== Cell-surface glycoproteins of the human TOM-1 B-cell acute lymphoblastic leukemia cell line (1 to 144 of 2309) ==

TOM-1 is a human B-cell precursor acute lymphoblastic leukemia (B-ALL) line carrying the Philadelphia chromosome. Live cells had their surface glycans oxidized and tagged with biotin, and the tagged proteins were pulled down on neutravidin beads and identified by label-free mass spectrometry. The list therefore favours glycosylated plasma-membrane proteins, although abundant intracellular proteins also carry over.

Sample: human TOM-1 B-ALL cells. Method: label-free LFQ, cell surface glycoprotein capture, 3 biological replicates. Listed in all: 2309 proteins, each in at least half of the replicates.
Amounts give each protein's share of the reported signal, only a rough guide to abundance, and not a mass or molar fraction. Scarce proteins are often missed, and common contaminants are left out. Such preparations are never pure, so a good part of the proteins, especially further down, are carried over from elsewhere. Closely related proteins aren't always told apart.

{"Symbol": "SLC3A2", "Accession": "P08195", "Description": "Amino acid transporter heavy chain SLC3A2", "Abundance (%)": 8.1}
{"Symbol": "TFRC", "Accession": "P02786", "Description": "Transferrin receptor protein 1", "Abundance (%)": 2.8}
{"Symbol": "ITGB1", "Accession": "P05556", "Description": "Integrin beta-1", "Abundance (%)": 2.6}
{"Symbol": "PECAM1", "Accession": "P16284", "Description": "Platelet endothelial cell adhesion molecule", "Abundance (%)": 2.6}
{"Symbol": "SPN", "Accession": "P16150", "Description": "Leukosialin", "Abundance (%)": 2.5}
{"Symbol": "ATP1B3", "Accession": "P54709", "Description": "Sodium/potassium-transporting ATPase subunit beta-3", "Abundance (%)": 2}
{"Symbol": "HLA-DRA", "Accession": "P01903", "Description": "HLA class II histocompatibility antigen, DR alpha chain", "Abundance (%)": 1.7}
{"Symbol": "TUBB4B", "Accession": "P68371", "Description": "Tubulin beta-4B chain", "Abundance (%)": 1.6}
{"Symbol": "TUBA1B", "Accession": "P68363", "Description": "Tubulin alpha-1B chain", "Abundance (%)": 1.4}
{"Symbol": "ITGA5", "Accession": "P08648", "Description": "Integrin alpha-5", "Abundance (%)": 1.4}
{"Symbol": "B2M", "Accession": "P61769", "Description": "Beta-2-microglobulin", "Abundance (%)": 1.3}
{"Symbol": "HLA-A", "Accession": "P04439", "Description": "HLA class I histocompatibility antigen, A alpha chain", "Abundance (%)": 1.3}
{"Symbol": "ITGA4", "Accession": "P13612", "Description": "Integrin alpha-4", "Abundance (%)": 1.3}
{"Symbol": "NRP1", "Accession": "O14786", "Description": "Neuropilin-1", "Abundance (%)": 1.2}
{"Symbol": "SLC7A5", "Accession": "Q01650", "Description": "Large neutral amino acids transporter small subunit 1", "Abundance (%)": 1.1}
{"Symbol": "ATP1A1", "Accession": "P05023", "Description": "Sodium/potassium-transporting ATPase subunit alpha-1", "Abundance (%)": 1.1}
{"Symbol": "MYH9", "Accession": "P35579", "Description": "Myosin-9", "Abundance (%)": 1.1}
{"Symbol": "ACTG1", "Accession": "P63261", "Description": "Actin, cytoplasmic 2", "Abundance (%)": 0.96}
{"Symbol": "BSG", "Accession": "P35613", "Description": "Basigin", "Abundance (%)": 0.9}
{"Symbol": "ADGRE5", "Accession": "P48960", "Description": "Adhesion G protein-coupled receptor E5", "Abundance (%)": 0.89}
{"Symbol": "PTK7", "Accession": "Q13308", "Description": "Inactive tyrosine-protein kinase 7", "Abundance (%)": 0.86}
{"Symbol": "CD34", "Accession": "P28906", "Description": "Hematopoietic progenitor cell antigen CD34", "Abundance (%)": 0.75}
{"Symbol": "HSP90B1", "Accession": "P14625", "Description": "Endoplasmin", "Abundance (%)": 0.74}
{"Symbol": "CD99", "Accession": "P14209", "Description": "CD99 antigen", "Abundance (%)": 0.73}
{"Symbol": "PRDX1", "Accession": "Q06830", "Description": "Peroxiredoxin-1", "Abundance (%)": 0.68}
{"Symbol": "MME", "Accession": "P08473", "Description": "Neprilysin", "Abundance (%)": 0.68}
{"Symbol": "SLC1A5", "Accession": "Q15758", "Description": "Neutral amino acid transporter B(0)", "Abundance (%)": 0.58}
{"Symbol": "PRKDC", "Accession": "P78527", "Description": "DNA-dependent protein kinase catalytic subunit", "Abundance (%)": 0.57}
{"Symbol": "ABCC1", "Accession": "P33527", "Description": "Multidrug resistance-associated protein 1", "Abundance (%)": 0.54}
{"Symbol": "CD109", "Accession": "Q6YHK3", "Description": "CD109 antigen", "Abundance (%)": 0.47}
{"Symbol": "HLA-B", "Accession": "P01889", "Description": "HLA class I histocompatibility antigen, B alpha chain", "Abundance (%)": 0.45}
{"Symbol": "PDIA3", "Accession": "P30101", "Description": "Protein disulfide-isomerase A3", "Abundance (%)": 0.45}
{"Symbol": "HLA-DRB1", "Accession": "P01911", "Description": "HLA class II histocompatibility antigen, DRB1 beta chain", "Abundance (%)": 0.45}
{"Symbol": "TUBB", "Accession": "P07437", "Description": "Tubulin beta chain", "Abundance (%)": 0.45}
{"Symbol": "PLXNB2", "Accession": "O15031", "Description": "Plexin-B2", "Abundance (%)": 0.44}
{"Symbol": "RPS3", "Accession": "P23396", "Description": "Small ribosomal subunit protein uS3", "Abundance (%)": 0.43}
{"Symbol": "RPS9", "Accession": "P46781", "Description": "Small ribosomal subunit protein uS4", "Abundance (%)": 0.41}
{"Symbol": "ICAM2", "Accession": "P13598", "Description": "Intercellular adhesion molecule 2", "Abundance (%)": 0.4}
{"Symbol": "MELTF", "Accession": "P08582", "Description": "Melanotransferrin", "Abundance (%)": 0.4}
{"Symbol": "LY75", "Accession": "O60449", "Description": "Lymphocyte antigen 75", "Abundance (%)": 0.4}
{"Symbol": "ITGA6", "Accession": "P23229", "Description": "Integrin alpha-6", "Abundance (%)": 0.39}
{"Symbol": "RAN", "Accession": "P62826", "Description": "GTP-binding nuclear protein Ran", "Abundance (%)": 0.38}
{"Symbol": "CD47", "Accession": "Q08722", "Description": "Leukocyte surface antigen CD47", "Abundance (%)": 0.37}
{"Symbol": "SLC4A2", "Accession": "P04920", "Description": "Anion exchange protein 2", "Abundance (%)": 0.36}
{"Symbol": "HNRNPU", "Accession": "Q00839", "Description": "Heterogeneous nuclear ribonucleoprotein U", "Abundance (%)": 0.35}
{"Symbol": "EEF1A1/EEF1A1P5", "Accession": "P68104", "Description": "Elongation factor 1-alpha 1", "Abundance (%)": 0.34}
{"Symbol": "FLT3", "Accession": "P36888", "Description": "Receptor-type tyrosine-protein kinase FLT3", "Abundance (%)": 0.34}
{"Symbol": "ATP5F1A", "Accession": "P25705", "Description": "ATP synthase F(1) complex subunit alpha, mitochondrial", "Abundance (%)": 0.33}
{"Symbol": "HLA-G", "Accession": "P17693", "Description": "HLA class I histocompatibility antigen, alpha chain G", "Abundance (%)": 0.33}
{"Symbol": "CD72", "Accession": "P21854", "Description": "B-cell differentiation antigen CD72", "Abundance (%)": 0.33}
{"Symbol": "RPN1", "Accession": "P04843", "Description": "Dolichyl-diphosphooligosaccharide--protein glycosyltransferase subunit 1", "Abundance (%)": 0.32}
{"Symbol": "SLC12A7", "Accession": "Q9Y666", "Description": "Solute carrier family 12 member 7", "Abundance (%)": 0.32}
{"Symbol": "PTPRA", "Accession": "P18433", "Description": "Receptor-type tyrosine-protein phosphatase alpha", "Abundance (%)": 0.32}
{"Symbol": "CD38", "Accession": "P28907", "Description": "ADP-ribosyl cyclase/cyclic ADP-ribose hydrolase 1", "Abundance (%)": 0.31}
{"Symbol": "H4C1", "Accession": "P62805", "Description": "Histone H4", "Abundance (%)": 0.31}
{"Symbol": "RPS27A/UBB/UBC", "Accession": "P62979", "Description": "Ubiquitin-ribosomal protein eS31 fusion protein", "Abundance (%)": 0.31}
{"Symbol": "PLXND1", "Accession": "Q9Y4D7", "Description": "Plexin-D1", "Abundance (%)": 0.31}
{"Symbol": "INSR", "Accession": "P06213", "Description": "Insulin receptor", "Abundance (%)": 0.31}
{"Symbol": "ATP11C", "Accession": "Q8NB49", "Description": "Phospholipid-transporting ATPase IG", "Abundance (%)": 0.29}
{"Symbol": "ACTC1/ACTA1", "Accession": "P68032", "Description": "Actin, alpha cardiac muscle 1", "Abundance (%)": 0.29}
{"Symbol": "ALCAM", "Accession": "Q13740", "Description": "CD166 antigen", "Abundance (%)": 0.28}
{"Symbol": "ANXA6", "Accession": "P08133", "Description": "Annexin A6", "Abundance (%)": 0.27}
{"Symbol": "H3C15", "Accession": "Q71DI3", "Description": "Histone H3.2", "Abundance (%)": 0.27}
{"Symbol": "ICAM3", "Accession": "P32942", "Description": "Intercellular adhesion molecule 3", "Abundance (%)": 0.27}
{"Symbol": "HSPA8", "Accession": "P11142", "Description": "Heat shock cognate 71 kDa protein", "Abundance (%)": 0.25}
{"Symbol": "HSPD1", "Accession": "P10809", "Description": "60 kDa heat shock protein, mitochondrial", "Abundance (%)": 0.25}
{"Symbol": "TOP2B", "Accession": "Q02880", "Description": "DNA topoisomerase 2-beta", "Abundance (%)": 0.25}
{"Symbol": "CANX", "Accession": "P27824", "Description": "Calnexin", "Abundance (%)": 0.24}
{"Symbol": "CD74", "Accession": "P04233", "Description": "HLA class II histocompatibility antigen gamma chain", "Abundance (%)": 0.24}
{"Symbol": "SCARB1", "Accession": "Q8WTV0", "Description": "Scavenger receptor class B member 1", "Abundance (%)": 0.24}
{"Symbol": "PIEZO1", "Accession": "Q92508", "Description": "Piezo-type mechanosensitive ion channel component 1", "Abundance (%)": 0.24}
{"Symbol": "HLA-C", "Accession": "P10321", "Description": "HLA class I histocompatibility antigen, C alpha chain", "Abundance (%)": 0.24}
{"Symbol": "ICAM1", "Accession": "P05362", "Description": "Intercellular adhesion molecule 1", "Abundance (%)": 0.24}
{"Symbol": "RPL4", "Accession": "P36578", "Description": "Large ribosomal subunit protein uL4", "Abundance (%)": 0.23}
{"Symbol": "RPL13", "Accession": "P26373", "Description": "Large ribosomal subunit protein eL13", "Abundance (%)": 0.23}
{"Symbol": "HSP90AB1", "Accession": "P08238", "Description": "Heat shock protein HSP 90-beta", "Abundance (%)": 0.23}
{"Symbol": "NEO1", "Accession": "Q92859", "Description": "Neogenin", "Abundance (%)": 0.23}
{"Symbol": "RPS11", "Accession": "P62280", "Description": "Small ribosomal subunit protein uS17", "Abundance (%)": 0.22}
{"Symbol": "RPL10", "Accession": "P27635", "Description": "Large ribosomal subunit protein uL16", "Abundance (%)": 0.22}
{"Symbol": "RPS2", "Accession": "P15880", "Description": "Small ribosomal subunit protein uS5", "Abundance (%)": 0.22}
{"Symbol": "HSPB1", "Accession": "P04792", "Description": "Heat shock protein beta-1", "Abundance (%)": 0.22}
{"Symbol": "LGALS9", "Accession": "O00182", "Description": "Galectin-9", "Abundance (%)": 0.22}
{"Symbol": "CD58", "Accession": "P19256", "Description": "Lymphocyte function-associated antigen 3", "Abundance (%)": 0.22}
{"Symbol": "FLT4", "Accession": "P35916", "Description": "Vascular endothelial growth factor receptor 3", "Abundance (%)": 0.22}
{"Symbol": "GLUD1/GLUD2", "Accession": "P00367", "Description": "Glutamate dehydrogenase 1, mitochondrial", "Abundance (%)": 0.22}
{"Symbol": "F11R", "Accession": "Q9Y624", "Description": "Junctional adhesion molecule A", "Abundance (%)": 0.21}
{"Symbol": "GYPC", "Accession": "P04921", "Description": "Glycophorin-C", "Abundance (%)": 0.21}
{"Symbol": "SLC2A5", "Accession": "P22732", "Description": "Solute carrier family 2, facilitated glucose transporter member 5", "Abundance (%)": 0.2}
{"Symbol": "DAG1", "Accession": "Q14118", "Description": "Dystroglycan 1", "Abundance (%)": 0.2}
{"Symbol": "VIM", "Accession": "P08670", "Description": "Vimentin", "Abundance (%)": 0.19}
{"Symbol": "SLC4A7", "Accession": "Q9Y6M7", "Description": "Sodium bicarbonate cotransporter 3", "Abundance (%)": 0.19}
{"Symbol": "TUFM", "Accession": "P49411", "Description": "Elongation factor Tu, mitochondrial", "Abundance (%)": 0.19}
{"Symbol": "PHB2", "Accession": "Q99623", "Description": "Prohibitin-2", "Abundance (%)": 0.19}
{"Symbol": "GANAB", "Accession": "Q14697", "Description": "Neutral alpha-glucosidase AB", "Abundance (%)": 0.19}
{"Symbol": "SLC1A4", "Accession": "P43007", "Description": "Neutral amino acid transporter A", "Abundance (%)": 0.18}
{"Symbol": "SDK2", "Accession": "Q58EX2", "Description": "Protein sidekick-2", "Abundance (%)": 0.18}
{"Symbol": "EVI2B", "Accession": "P34910", "Description": "Protein EVI2B", "Abundance (%)": 0.18}
{"Symbol": "NPTN", "Accession": "Q9Y639", "Description": "Neuroplastin", "Abundance (%)": 0.18}
{"Symbol": "LAIR1", "Accession": "Q6GTX8", "Description": "Leukocyte-associated immunoglobulin-like receptor 1", "Abundance (%)": 0.17}
{"Symbol": "RPS3A", "Accession": "P61247", "Description": "Small ribosomal subunit protein eS1", "Abundance (%)": 0.17}
{"Symbol": "SLC43A3", "Accession": "Q8NBI5", "Description": "Equilibrative nucleobase transporter 1", "Abundance (%)": 0.17}
{"Symbol": "BST2", "Accession": "Q10589", "Description": "Bone marrow stromal antigen 2", "Abundance (%)": 0.17}
{"Symbol": "TMEM30A", "Accession": "Q9NV96", "Description": "Cell cycle control protein 50A", "Abundance (%)": 0.17}
{"Symbol": "PHB1", "Accession": "P35232", "Description": "Prohibitin 1", "Abundance (%)": 0.17}
{"Symbol": "IGSF8", "Accession": "Q969P0", "Description": "Immunoglobulin superfamily member 8", "Abundance (%)": 0.17}
{"Symbol": "RPL17", "Accession": "P18621", "Description": "Large ribosomal subunit protein uL22", "Abundance (%)": 0.17}
{"Symbol": "ITGA2", "Accession": "P17301", "Description": "Integrin alpha-2", "Abundance (%)": 0.17}
{"Symbol": "NECTIN2", "Accession": "Q92692", "Description": "Nectin-2", "Abundance (%)": 0.16}
{"Symbol": "ABCC4", "Accession": "O15439", "Description": "ATP-binding cassette sub-family C member 4", "Abundance (%)": 0.16}
{"Symbol": "KMT2C", "Accession": "Q8NEZ4", "Description": "Histone-lysine N-methyltransferase 2C", "Abundance (%)": 0.16}
{"Symbol": "RPS23", "Accession": "P62266", "Description": "Small ribosomal subunit protein uS12", "Abundance (%)": 0.16}
{"Symbol": "HSPA5", "Accession": "P11021", "Description": "Endoplasmic reticulum chaperone BiP", "Abundance (%)": 0.16}
{"Symbol": "RPL23", "Accession": "P62829", "Description": "Large ribosomal subunit protein uL14", "Abundance (%)": 0.16}
{"Symbol": "EPHB4", "Accession": "P54760", "Description": "Ephrin type-B receptor 4", "Abundance (%)": 0.15}
{"Symbol": "CD99L2", "Accession": "Q8TCZ2", "Description": "CD99 antigen-like protein 2", "Abundance (%)": 0.15}
{"Symbol": "SLC12A2", "Accession": "P55011", "Description": "Solute carrier family 12 member 2", "Abundance (%)": 0.15}
{"Symbol": "ITGAL", "Accession": "P20701", "Description": "Integrin alpha-L", "Abundance (%)": 0.15}
{"Symbol": "RPS6", "Accession": "P62753", "Description": "Small ribosomal subunit protein eS6", "Abundance (%)": 0.15}
{"Symbol": "LRRC8C", "Accession": "Q8TDW0", "Description": "Volume-regulated anion channel subunit LRRC8C", "Abundance (%)": 0.15}
{"Symbol": "NECTIN1", "Accession": "Q15223", "Description": "Nectin-1", "Abundance (%)": 0.15}
{"Symbol": "ANO6", "Accession": "Q4KMQ2", "Description": "Anoctamin-6", "Abundance (%)": 0.14}
{"Symbol": "RPS15A", "Accession": "P62244", "Description": "Small ribosomal subunit protein uS8", "Abundance (%)": 0.14}
{"Symbol": "MFGE8", "Accession": "Q08431", "Description": "Lactadherin", "Abundance (%)": 0.14}
{"Symbol": "P2RY8", "Accession": "Q86VZ1", "Description": "S-geranylgeranyl-glutathione receptor P2RY8", "Abundance (%)": 0.14}
{"Symbol": "MCM7", "Accession": "P33993", "Description": "DNA replication licensing factor MCM7", "Abundance (%)": 0.14}
{"Symbol": "RPL28", "Accession": "P46779", "Description": "Large ribosomal subunit protein eL28", "Abundance (%)": 0.14}
{"Symbol": "SLC2A1", "Accession": "P11166", "Description": "Solute carrier family 2, facilitated glucose transporter member 1", "Abundance (%)": 0.14}
{"Symbol": "RPS14", "Accession": "P62263", "Description": "Small ribosomal subunit protein uS11", "Abundance (%)": 0.14}
{"Symbol": "MCAM", "Accession": "P43121", "Description": "Cell surface glycoprotein MUC18", "Abundance (%)": 0.14}
{"Symbol": "RPL11", "Accession": "P62913", "Description": "Large ribosomal subunit protein uL5", "Abundance (%)": 0.13}
{"Symbol": "SLC38A5", "Accession": "Q8WUX1", "Description": "Sodium-coupled neutral amino acid transporter 5", "Abundance (%)": 0.13}
{"Symbol": "LRRC8D", "Accession": "Q7L1W4", "Description": "Volume-regulated anion channel subunit LRRC8D", "Abundance (%)": 0.13}
{"Symbol": "SLC25A6", "Accession": "P12236", "Description": "ADP/ATP translocase 3", "Abundance (%)": 0.13}
{"Symbol": "ADAM10", "Accession": "O14672", "Description": "Disintegrin and metalloproteinase domain-containing protein 10", "Abundance (%)": 0.12}
{"Symbol": "ENTPD1", "Accession": "P49961", "Description": "Ectonucleoside triphosphate diphosphohydrolase 1", "Abundance (%)": 0.12}
{"Symbol": "IRAG2", "Accession": "Q12912", "Description": "Inositol 1,4,5-triphosphate receptor associated 2", "Abundance (%)": 0.12}
{"Symbol": "HSPA9", "Accession": "P38646", "Description": "Stress-70 protein, mitochondrial", "Abundance (%)": 0.12}
{"Symbol": "CNNM3", "Accession": "Q8NE01", "Description": "Metal transporter CNNM3", "Abundance (%)": 0.12}
{"Symbol": "PHGDH", "Accession": "O43175", "Description": "D-3-phosphoglycerate dehydrogenase", "Abundance (%)": 0.12}
{"Symbol": "CD19", "Accession": "P15391", "Description": "B-lymphocyte antigen CD19", "Abundance (%)": 0.12}
{"Symbol": "H2BC14/H2BC15/H2BC9/…", "Accession": "Q99879", "Description": "Histone H2B type 1-M", "Abundance (%)": 0.11}
{"Symbol": "RPL24", "Accession": "P83731", "Description": "Large ribosomal subunit protein eL24", "Abundance (%)": 0.11}
{"Symbol": "PLXNA1", "Accession": "Q9UIW2", "Description": "Plexin-A1", "Abundance (%)": 0.11}
{"Symbol": "HYOU1", "Accession": "Q9Y4L1", "Description": "Hypoxia up-regulated protein 1", "Abundance (%)": 0.11}

Progenitor and B-precursor antigens sit near the top, including CD34, neprilysin (CD10), FLT3 and CD99, beside common transporters such as SLC3A2, SLC7A5 and the transferrin receptor. PECAM1 and several integrins (ITGB1, ITGA4, ITGA5, ITGA6) are also prominent. Tubulins, ribosomal proteins and nuclear proteins such as HNRNPU are intracellular carry-over from the capture, not surface proteins.